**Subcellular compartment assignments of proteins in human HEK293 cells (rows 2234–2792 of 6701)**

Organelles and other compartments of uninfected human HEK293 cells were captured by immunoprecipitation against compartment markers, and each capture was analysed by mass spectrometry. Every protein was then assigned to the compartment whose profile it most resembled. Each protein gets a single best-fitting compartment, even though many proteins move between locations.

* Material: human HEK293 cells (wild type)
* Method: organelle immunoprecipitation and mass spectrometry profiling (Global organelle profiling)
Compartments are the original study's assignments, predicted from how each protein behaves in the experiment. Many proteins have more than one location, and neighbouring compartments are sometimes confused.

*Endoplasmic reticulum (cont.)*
* DNAJC10 [Q8IXB1]
* DNAJC14 [Q6Y2X3]
* DNAJC16 [Q9Y2G8]
* DNAJC3 [Q13217]
* DOCK6 [Q96HP0] [UniProt's location: cytoplasm and perinuclear region]
* DOCK7 [Q96N67] [UniProt's location: cell projection and axon]
* DOLPP1 [Q86YN1]
* DPAGT1 [Q9H3H5]
* DPM1 [O60762]
* DPM3 [Q9P2X0]
* DPY19L1 [Q2PZI1]
* DPY19L3 [Q6ZPD9]
* EBP [Q15125]
* EDEM3 [Q9BZQ6]
* EI24 [O14681]
* EIF2AK3 [Q9NZJ5]
* ELMOD2 [Q8IZ81]
* ELOVL1 [Q9BW60]
* ELOVL5 [Q9NYP7]
* ELOVL7 [A1L3X0]
* EMC1 [Q8N766]
* EMC10 [Q5UCC4]
* EMC2 [Q15006]
* EMC3 [Q9P0I2]
* EMC4 [Q5J8M3]
* EMC6 [Q9BV81]
* EMC7 [Q9NPA0]
* EMC8 [O43402]
* EMC9 [Q9Y3B6]
* EMD [P50402] [UniProt's location: nucleus]
* ENDOD1 [O94919] [UniProt's location: secreted]
* ENTPD6 [Q5QPI9]
* EOGT [Q5NDL2]
* EPHX1 [P07099]
* EPHX4 [Q8IUS5]
* ERAP1 [Q9NZ08]
* ERG28 [Q9UKR5]
* ERLEC1 [Q96DZ1]
* ERLIN1 [O75477]
* ERLIN2 [O94905]
* ERMP1 [Q7Z2K6]
* ERN1 [O75460]
* ERO1A [Q96HE7]
* ERP29 [P30040]
* ESYT1 [Q9BSJ8]
* ESYT2 [A0FGR8]
* ETNK1 [Q9HBU6] [UniProt's location: cytoplasm]
* EXT2 [Q93063]
* FADS1 [A0A0A0MR51]
* FADS2 [O95864]
* FAF2 [Q96CS3]
* FAM241A [Q8N8J7]
* FAM241B [Q96D05]
* FAM8A1 [Q9UBU6]
* FAT1 [Q14517] [UniProt's location: cell membrane and nucleus]
* FBN2 [P35556] [UniProt's location: secreted and extracellular space]
* FBXL20 [J3KTA1]
* FDFT1 [P37268]
* FGFR1OP2 [Q9NVK5] [UniProt's location: cytoplasm]
* FIS1 [Q9Y3D6] [UniProt's location: mitochondrion and peroxisome]
* FITM2 [Q8N6M3]
* FKBP10 [Q96AY3]
* FKBP14 [Q9NWM8]
* FKBP2 [P26885]
* FKBP7 [Q9Y680]
* FKBP9 [O95302]
* FNDC3A [Q9Y2H6] [UniProt's location: Golgi]
* FNDC3B [Q53EP0]
* FOXRED2 [Q8IWF2]
* FRAS1 [Q86XX4] [UniProt's location: cell membrane]
* FSTL1 [Q12841] [UniProt's location: secreted]
* FUT11 [Q495W5]
* G6PC3 [Q9BUM1]
* GANAB [Q14697]
* GBA2 [Q9HCG7]
* GDE1 [Q9NZC3] [UniProt's location: cell membrane and cytoplasmic vesicle membrane]
* GDPD1 [Q8N9F7]
* GET1 [O00258]
* GET3 [O43681]
* GGCX [P38435]
* GGT7 [Q9UJ14]
* GHDC [Q8N2G8]
* GK5 [Q6ZS86] [UniProt's location: cytoplasm]
* GLE1 [Q53GS7] [UniProt's location: nucleus and cytoplasm]
* GPAA1 [O43292]
* GPAT3 [Q53EU6]
* GPAT4 [Q86UL3]
* GPD1L [Q8N335] [UniProt's location: cytoplasm]
* GPR180 [Q86V85]
* GPX8 [Q8TED1]
* GRAMD1A [Q96CP6]
* GRAMD4 [Q6IC98]
* GRN [P28799] [UniProt's location: secreted and lysosome]
* GUCY1B1 [Q02153] [UniProt's location: cytoplasm]
* GUSB [P08236] [UniProt's location: lysosome]
* GXYLT1 [Q4G148]
* H3BN98 40S ribosomal protein S15a
* H3C1/H3-4 [P68431] [UniProt's location: nucleus and chromosome]
* H6PD [O95479]
* HACD2 [Q6Y1H2]
* HACD3 [Q9P035]
* HERC2 [O95714] [UniProt's location: cytoplasm and cytoskeleton]
* HERPUD1 [Q15011]
* HERPUD2 [Q9BSE4]
* HLA-A [P04439]
* HLA-C [P10321]
* HLA-DPA1 [P20036]
* HLA-DQB1 [P01920]
* HM13 [Q8TCT9]
* HMGCR [P04035]
* HMOX1 [P09601]
* HMOX2 [P30519]
* HS6ST2 [Q96MM7]
* HSD17B11 [Q8NBQ5]
* HSD17B12 [Q53GQ0]
* HSD17B7 [P56937]
* HSP90B1 [P14625]
* HSPA13 [P48723]
* HSPA5 [P11021]
* HSPE1-MOB4 [S4R3N1]
* HTATIP2 [Q9BUP3] [UniProt's location: cytoplasm]
* HYOU1 [Q9Y4L1]
* IKBIP [Q70UQ0]
* IL17RA [Q96F46] [UniProt's location: cell membrane and secreted]
* ILVBL [A1L0T0]
* INPP5K [Q9BT40]
* IP6K1 [Q92551] [UniProt's location: cytoplasm and nucleus]
* ISOC1 [Q96CN7]
* ITPR1 [Q14643]
* ITPR2 [Q14571]
* ITPR3 [Q14573]
* ITPRID2 [P28290] [UniProt's location: cytoplasm]
* ITPRIP [Q8IWB1] [UniProt's location: cell membrane and nucleus]
* ITPRIPL1 [Q6GPH6] [UniProt's location: cell membrane]
* JAGN1 [Q8N5M9]
* JMJD8 [Q96S16]
* JPH1 [Q9HDC5]
* KATNAL2 [Q8IYT4] [UniProt's location: cytoplasm and cytoskeleton]
* KCTD2 [Q14681]
* KCTD5 [Q9NXV2] [UniProt's location: cytoplasm and cytosol]
* KDSR [Q06136]
* KRTCAP2 [Q8N6L1]
* KTN1 [Q86UP2]
* LAMA5 [O15230] [UniProt's location: secreted and extracellular space]
* LAMB1 [P07942] [UniProt's location: secreted and extracellular space]
* LAMB2 [P55268] [UniProt's location: secreted and extracellular space]
* LAMC1 [P11047] [UniProt's location: secreted and extracellular space]
* LBR [Q14739]
* LCLAT1 [Q6UWP7]
* LDAF1 [Q96B96]
* LDAH [Q9H6V9]
* LEMD2 [Q8NC56] [UniProt's location: nucleus and cytoplasm]
* LEMD3 [Q9Y2U8] [UniProt's location: nucleus]
* LGALS3BP [Q08380] [UniProt's location: secreted and extracellular space]
* LIG3 [P49916] [UniProt's location: mitochondrion and nucleus]
* LMBR1 [Q8WVP7]
* LMF2 [Q9BU23]
* LNPK [Q9C0E8]
* LPCAT1 [Q8NF37]
* LPCAT2 [Q7L5N7]
* LPCAT3 [Q6P1A2]
* LPCAT4 [Q643R3]
* LPGAT1 [Q92604]
* LRCH3 [Q96II8] [UniProt's location: cytoplasm]
* LRCH4 [O75427] [UniProt's location: cell membrane]
* LRIG2 [O94898] [UniProt's location: cell membrane and cytoplasm]
* LRPAP1 [P30533]
* LRRC59 [Q96AG4]
* LSG1 [Q9H089]
* LSS [P48449]
* MACO1 [Q8N5G2]
* MAGT1 [Q9H0U3]
* MANBAL [Q9NQG1]
* MANF [P55145]
* MARCHF6 [O60337]
* MBOAT2 [Q6ZWT7]
* MBOAT7 [Q96N66]
* MEGF8 [Q7Z7M0]
* MESD [Q14696]
* MFGE8 [Q08431]
* MFSD10 [Q14728] [UniProt's location: nucleus and cell membrane]
* MGST2 [Q99735]
* MIA2 [Q96PC5]
* MIA3 [Q5JRA6]
* MINPP1 [Q9UNW1]
* MLEC [Q14165]
* MMGT1 [Q8N4V1]
* MOB4 [Q9Y3A3] [UniProt's location: cytoplasm and perinuclear region]
* MOGS [Q13724]
* MOSPD1 [Q9UJG1]
* MOSPD2 [Q8NHP6]
* MPDU1 [O75352]
* MSH6 [P52701] [UniProt's location: nucleus and chromosome]
* MSMO1 [Q15800]
* MTDH [Q86UE4]
* MTHFR [P42898]
* MXRA7 [P84157]
* MYDGF [Q969H8]
* MYEF2 [Q9P2K5] [UniProt's location: nucleus]
* NAGA [P17050] [UniProt's location: lysosome]
* NAGLU [P54802] [UniProt's location: lysosome]
* NAT14 [Q8WUY8]
* NBAS [A2RRP1]
* NCEH1 [Q6PIU2]
* NCLN [Q969V3]
* NCSTN [Q92542]
* NDC1 [Q9BTX1] [UniProt's location: nucleus and nuclear pore complex]
* NEMP1 [O14524] [UniProt's location: nucleus]
* NENF [Q9UMX5]
* NEURL4 [Q96JN8] [UniProt's location: cytoplasm and cytoskeleton]
* NFXL1 [Q6ZNB6]
* NIPA1 [Q7RTP0] [UniProt's location: cell membrane and early endosome]
* NOMO2 [Q5JPE7]
* NPLOC4 [Q8TAT6]
* NPTX1 [Q15818]
* NRM [Q8IXM6] [UniProt's location: nucleus]
* NSDHL [Q15738]
* NTN1 [O95631] [UniProt's location: secreted and cytoplasm]
* NUDT12 [Q9BQG2] [UniProt's location: cytoplasm and peroxisome]
* NUP107 [P57740] [UniProt's location: nucleus and nuclear pore complex]
* NUP133 [Q8WUM0] [UniProt's location: nucleus and nuclear pore complex]
* NUP155 [O75694] [UniProt's location: nucleus and nuclear pore complex]
* NUP160 [Q12769] [UniProt's location: nucleus and nuclear pore complex]
* NUP188 [Q5SRE5] [UniProt's location: nucleus and nuclear pore complex]
* NUP205 [Q92621] [UniProt's location: nucleus and nuclear pore complex]
* NUP210 [Q8TEM1]
* NUP214 [P35658] [UniProt's location: nucleus and nuclear pore complex]
* NUP35 [Q8NFH5] [UniProt's location: nucleus and nuclear pore complex]
* NUP37 [Q8NFH4] [UniProt's location: chromosome and centromere]
* NUP43 [Q8NFH3] [UniProt's location: chromosome and centromere]
* NUP58 [Q9BVL2] [UniProt's location: nucleus and nuclear pore complex]
* NUP62 [P37198] [UniProt's location: nucleus and nuclear pore complex]
* NUP85 [Q9BW27] [UniProt's location: nucleus and nuclear pore complex]
* NUP88 [Q99567] [UniProt's location: nucleus and nuclear pore complex]
* NUP98 [A0A1D8GZ64]
* NUS1 [Q96E22]
* ODR4 [Q5SWX8]
* OGFOD3 [Q6PK18]
* ORMDL1 [Q9P0S3]
* OS9 [Q13438]
* OSBPL3 [Q9H4L5]
* OSBPL8 [Q9BZF1]
* OSTC [Q9NRP0]
* P3H1 [Q32P28]
* P3H3 [Q8IVL6]
* P3H4 [Q92791]
* P4HA1 [Q5VSQ6]
* P4HA2 [O15460]
* P4HB [P07237]
* PARP16 [Q8N5Y8]
* PBXIP1 [Q96AQ6] [UniProt's location: cytoplasm and cytoskeleton]
* PCSK6 [P29122]
* PCYOX1 [Q9UHG3] [UniProt's location: lysosome]
* PCYOX1L [Q8NBM8] [UniProt's location: secreted]
* PDE3B [Q13370]
* PDIA3 [H7BZJ3]
* PDIA4 [P13667]
* PDIA5 [Q14554]
* PDIA6 [Q15084]
* PDZD8 [Q8NEN9]
* PEX11B [O96011] [UniProt's location: peroxisome]
* PGAP1 [Q75T13]
* PGRMC1 [O00264]
* PGRMC2 [O15173]
* PHYH [O14832] [UniProt's location: peroxisome]
* PIGA [P37287]
* PIGH [Q14442] [UniProt's location: cytoplasm]
* PIGK [Q92643]
* PIGM [Q9H3S5]
* PIGN [O95427]
* PIGO [Q8TEQ8]
* PIGS [Q96S52]
* PIGT [Q969N2]
* PIGU [Q9H490]
* PIGW [Q7Z7B1]
* PIGX [Q8TBF5]
* PKD2 [Q13563]
* PKMYT1 [Q99640]
* PLOD1 [Q02809]
* PLOD2 [O00469]
* PLOD3 [O60568]
* PLTP [P55058] [UniProt's location: secreted and nucleus]
* PNKD [Q8N490]
* PNPLA6 [Q8IY17]
* PNPLA8 [Q9NP80]
* POFUT1 [Q9H488]
* POFUT2 [Q9Y2G5]
* POGLUT1 [Q8NBL1]
* POGLUT2 [Q6UW63]
* POGLUT3 [Q7Z4H8]
* POM121 [Q96HA1]
* POM121C [A8CG34]
* POMGNT2 [Q8NAT1]
* POMK [Q9H5K3]
* POMT2 [Q9UKY4]
* PON2 [Q15165]
* POR [P16435]
* PPIB [P23284]
* PPIC [P45877] [UniProt's location: cytoplasm]
* PPP1R15B [Q5SWA1]
* PRAF2 [O60831] [UniProt's location: endosome membrane]
* PRDX4 [Q13162]
* PREB [Q9HCU5]
* PRKAR1A [P10644] [UniProt's location: cell membrane]
* PRKCSH [A0A0C4DGP4]
* PROS1 [P07225] [UniProt's location: secreted]
* PRXL2A [Q9BRX8] [UniProt's location: cytoplasm and secreted]
* PTDSS1 [P48651]
* PTDSS2 [Q9BVG9]
* PTPN1 [P18031]
* PTPN2 [P17706]
* PTRH2 [Q9Y3E5] [UniProt's location: mitochondrion]
* PXDN [Q92626]
* Q9NV73 cDNA FLJ10890 fis, clone NT2RP4002071
* QARS1 [P47897] [UniProt's location: cytoplasm and cytosol]
* QPCTL [Q9NXS2] [UniProt's location: Golgi]
* RAB24 [Q969Q5] [UniProt's location: cytoplasm and cytosol]
* RAB3D [O95716] [UniProt's location: cell membrane]
* RAE1 [P78406] [UniProt's location: cytoplasm and nucleus]
* RANBP2 [P49792] [UniProt's location: nucleus and nuclear pore complex]
* RANGAP1 [P46060] [UniProt's location: cytoplasm and nucleus]
* RB1CC1 [Q8TDY2] [UniProt's location: nucleus and cytoplasm]
* RCE1 [Q9Y256]
* RCN1 [Q15293]
* RCN2 [Q14257]
* RDH10 [Q8IZV5]
* RDH11 [Q8TC12]
* RDH14 [Q9HBH5]
* REEP3 [Q6NUK4]
* REEP4 [Q9H6H4]
* REEP5 [Q00765]
* REEP6 [Q96HR9]
* RETREG1 [Q9H6L5]
* RETREG2 [Q8NC44]
* RETREG3 [Q86VR2]
* RETSAT [Q6NUM9]
* RFT1 [Q96AA3]
* RGPD3 [A6NKT7]
* RGPD5 [Q99666] [UniProt's location: cytoplasm]
* RHBDD1 [Q8TEB9]
* RINT1 [Q6NUQ1]
* RNF139 [Q8WU17]
* RNF170 [Q96K19]
* RNF5 [Q99942]
* RPA2 [P15927] [UniProt's location: nucleus and pml body]
* RPN1 [P04843]
* RPN2 [P04844]
* RRBP1 [A1A5C5]
* RTN1 [Q16799]
* RTN3 [O95197]
* RTN4 [Q9NQC3]
* RUSF1 [Q96GQ5]
* SARAF [Q96BY9]
* SCCPDH [Q8NBX0]
* SCD [O00767]
* SCD5 [Q86SK9]
* SCFD2 [Q8WU76]
* SDF2 [Q99470] [UniProt's location: secreted]
* SEC11A [P67812]
* SEC11C [Q9BY50]
* SEC13 [P55735]
* SEC61A1 [P61619]
* SEC61A2 [Q9H9S3]
* SEC61B [P60468]
* SEC61G [P60059]
* SEC62 [Q99442]
* SEC63 [Q9UGP8]
* SEH1L [Q96EE3] [UniProt's location: chromosome and centromere]
* SEL1L [Q9UBV2]
* SELENOF [O60613]
* SELENOI [Q9C0D9]
* SELENOK [Q9Y6D0]
* SELENOM [Q8WWX9]
* SELENON [Q9NZV5]
* SELENOS [Q9BQE4]
* SELENOT [P62341]
* SERPINH1 [P50454]
* SGCB [Q16585] [UniProt's location: cell membrane and sarcolemma]
* SGPL1 [O95470]
* SGPP1 [Q9BX95]
* SGSH [P51688] [UniProt's location: lysosome]
* SIGMAR1 [Q99720]
* SIKE1 [Q9BRV8] [UniProt's location: cytoplasm]
* SIL1 [D6REA1]
* SLC27A2 [O14975]
* SLC27A3 [Q5K4L6] [UniProt's location: mitochondrion]
* SLC27A4 [Q6P1M0]
* SLC33A1 [O00400]
* SLC35B1 [P78383]
* SLC37A4 [O43826]
* SLC41A3 [Q96GZ6] [UniProt's location: mitochondrion]
* SLMAP [Q14BN4]
* SMPD4 [A0A7P0T9J6]
* SND1 [Q7KZF4] [UniProt's location: cytoplasm and nucleus]
* SNX13 [Q9Y5W8] [UniProt's location: early endosome membrane]
* SNX14 [Q9Y5W7] [UniProt's location: lysosome and late endosome membrane]
* SOAT1 [P35610]
* SPCS1 [Q9Y6A9]
* SPCS2 [Q15005]
* SPCS3 [P61009]
* SPDL1 [Q96EA4] [UniProt's location: cytoplasm and cytoskeleton]
* SPTLC1 [O15269]
* SPTLC2 [O15270]
* SQLE [Q14534]
* SREBF1 [P36956]
* SRP19 [P09132] [UniProt's location: cytoplasm and nucleus]
* SRP54 [P61011]
* SRPRA [P08240]
* SRPRB [Q9Y5M8]
* SSR1 [P43307]
* SSR3 [Q9UNL2]
* SSR4 [P51571]
* ST7 [Q9NRC1]
* STBD1 [O95210]
* STC2 [O76061] [UniProt's location: secreted]
* STIM1 [Q13586]
* STIM2 [Q9P246]
* STK3 [Q13188] [UniProt's location: cytoplasm and nucleus]
* STK4 [Q13043] [UniProt's location: cytoplasm and nucleus]
* STRIP1 [Q5VSL9] [UniProt's location: cytoplasm]
* STRN [O43815] [UniProt's location: cytoplasm and membrane]
* STRN4 [Q9NRL3] [UniProt's location: cytoplasm]
* STT3A [P46977]
* STT3B [Q8TCJ2]
* STX17 [P56962]
* STX18 [Q9P2W9]
* SUCO [Q9UBS9]
* SUMF1 [Q8NBK3]
* SUMF2 [Q8NBJ7]
* SUN1 [O94901] [UniProt's location: nucleus]
* SUN2 [Q9UH99] [UniProt's location: nucleus and endosome membrane]
* SUPT7L [O94864] [UniProt's location: nucleus]
* SURF4 [O15260]
* SYNE1 [A0A0C4DG40]
* SYNE2 [Q8WXH0]
* SYPL2 [Q5VXT5]
* SYVN1 [Q86TM6]
* TAOK2 [Q9UL54] [UniProt's location: cytoplasmic vesicle membrane and cytoplasm]
* TAP1 [Q03518]
* TAP2 [Q03519]
* TAPT1 [Q6NXT6] [UniProt's location: cytoplasm and cytoskeleton]
* TBC1D20 [Q96BZ9]
* TBL2 [Q9Y4P3]
* TCTN3 [Q6NUS6]
* TECR [Q9NZ01]
* TEX2 [Q8IWB9]
* TEX264 [Q9Y6I9]
* TFCP2 [Q12800] [UniProt's location: nucleus]
* TGFB1 [P01137] [UniProt's location: secreted and extracellular space]
* TGFBR1 [P36897] [UniProt's location: cell membrane and cell junction]
* THEM6 [Q8WUY1] [UniProt's location: secreted]
* TIMP1 [P01033] [UniProt's location: secreted]
* TLCD4 [Q96MV1]
* TM2D3 [Q9BRN9]
* TMBIM6 [F8VR05]
* TMCC1 [O94876]
* TMCC3 [Q9ULS5]
* TMCO1 [Q9UM00]
* TMEM109 [Q9BVC6]
* TMEM120A [Q9BXJ8]
* TMEM120B [A0PK00] [UniProt's location: nucleus]
* TMEM128 [Q5BJH2]
* TMEM131 [Q92545]
* TMEM131L [A2VDJ0]
* TMEM147 [Q9BVK8]
* TMEM161A [Q9NX61]
* TMEM161B [Q8NDZ6] [UniProt's location: cell membrane]
* TMEM164 [Q5U3C3]
* TMEM167A [Q8TBQ9] [UniProt's location: Golgi]
* TMEM201 [Q5SNT2] [UniProt's location: nucleus and cytoplasm]
* TMEM205 [Q6UW68]
* TMEM209 [Q96SK2]
* TMEM214 [Q6NUQ4]
* TMEM245 [Q9H330]
* TMEM258 [P61165]
* TMEM259 [Q4ZIN3]
* TMEM263 [Q8WUH6]
* TMEM33 [P57088]
* TMEM35B [Q8NCS4]
* TMEM38B [Q9NVV0]
* TMEM39A [Q9NV64]
* TMEM39B [Q9GZU3]
* TMEM41A [Q96HV5]
* TMEM41B [Q5BJD5]
* TMEM43 [Q9BTV4]
* TMEM50A [O95807]
* TMEM68 [Q96MH6]
* TMEM97 [Q5BJF2]
* TMPO [P42167] [UniProt's location: nucleus and cytoplasm]
* TMT1A [Q9H8H3]
* TMT1B [Q6UX53]
* TMTC3 [Q6ZXV5]
* TMUB1 [Q9BVT8]
* TMUB2 [Q71RG4]
* TMX1 [Q9H3N1]
* TMX2 [Q9Y320]
* TMX3 [Q96JJ7]
* TMX4 [Q9H1E5]
* TOR1A [O14656]
* TOR1AIP1 [J3KN66]
* TOR1B [O14657]
* TOR2A [Q5JU69]
* TOR3A [Q9H497]
* TP53I11 [E9PPM1]
* TRAM1 [Q15629]
* TRIM13 [O60858]
* TRIM59 [Q8IWR1]
* TTC1 [Q99614]
* TTC13 [Q8NBP0]
* TTC17 [Q96AE7] [UniProt's location: cytoplasm and cell membrane]
* TTF2 [Q9UNY4] [UniProt's location: cytoplasm and nucleus]
* TWSG1 [Q9GZX9] [UniProt's location: secreted]
* TXNDC11 [Q6PKC3]
* TXNDC12 [O95881]
* TXNDC15 [Q96J42] [UniProt's location: cell projection and cilium membrane]
* TXNDC16 [Q9P2K2]
* TXNDC5 [Q86UY0]
* TYW1/TYW1B [Q9NV66]
* UBAC2 [Q8NBM4]
* UBE2G2 [P60604]
* UBE2I [P63279] [UniProt's location: nucleus and cytoplasm]
* UBE2J1 [Q9Y385]
* UBE2J2 [Q8N2K1]
* UBE4A [Q14139] [UniProt's location: cytoplasm]
* UBP1 [Q9NZI7] [UniProt's location: nucleus]
* UBQLN4 [Q9NRR5]
* UBXN4 [Q92575]
* UBXN8 [O00124]
* UFD1 [Q92890] [UniProt's location: nucleus and cytoplasm]
* UFL1 [O94874]
* UFSP2 [Q9NUQ7]
* UGGT1 [Q9NYU2]
* UGGT2 [Q9NYU1]
* UGT8 [Q16880]
* UNC93B1 [Q9H1C4]
* USE1 [Q9NZ43]
* USP19 [O94966]
* USP20 [Q9Y2K6]
* USP33 [Q8TEY7] [UniProt's location: cytoplasm and perinuclear region]
* VAPA [Q9P0L0]
* VAPB [O95292]
* VEZT [Q9HBM0] [UniProt's location: cell membrane and cell projection]
* VKORC1 [Q9BQB6]
* VMA12 [Q8N511]
* VMA21 [Q3ZAQ7]
* VMA22 [Q96NT0]
* VMP1 [Q96GC9]
* VRK2 [Q86Y07]
* VRK3 [Q8IV63] [UniProt's location: nucleus and cytoplasm]
* WFS1 [O76024]
* XXYLT1 [Q8NBI6]
* YKT6 [O15498] [UniProt's location: cytoplasm and cytosol]
* ZC3H6 [P61129]
* ZDHHC6 [Q9H6R6]
* ZFYVE27 [Q5T4F4]
* ZMPSTE24 [O75844]
* ZNF217 [O75362] [UniProt's location: nucleus]
* ZNF385A [Q96PM9] [UniProt's location: cytoplasm and nucleus]
* ZNF845 [Q96IR2] [UniProt's location: nucleus]